# Bacteroides thetaiotaomicron BT_2623 Putative alpha-1,6-mannanase [Q8A4H6]

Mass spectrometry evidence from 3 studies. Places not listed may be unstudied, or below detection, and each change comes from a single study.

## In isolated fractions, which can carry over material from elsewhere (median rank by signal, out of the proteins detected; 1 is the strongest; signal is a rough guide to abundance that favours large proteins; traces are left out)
• cultured cells, outer membrane vesicles  rank 210 of 760 (1 study)

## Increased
• yeast protein vs glucose as sole carbon source [Bacteroides thetaiotaomicron VPI-5482 cultures in minimal medium]: 88-fold (n=3)
• rokA (glucokinase) deletion vs wild type [whole cells of Bacteroides thetaiotaomicron VPI-5482]: 52-fold (n=5)
• rokA deletion in ppGpp0 background vs ppGpp0 alone [whole cells of Bacteroides thetaiotaomicron VPI-5482]: 530-fold (n=6)

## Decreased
• glucose-6-phosphate dehydrogenase (BT1221) deletion vs wild type [outer membrane vesicles from cultures of Bacteroides thetaiotaomicron VPI-5482]: 6.4-fold (n=5)